**PE 15:0_15:0**

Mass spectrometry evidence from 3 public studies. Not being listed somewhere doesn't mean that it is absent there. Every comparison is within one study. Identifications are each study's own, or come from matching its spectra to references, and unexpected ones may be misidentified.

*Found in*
- bone (Homo sapiens); 1 study
- stool (Homo sapiens); 1 study
- feces (Mus musculus); 1 study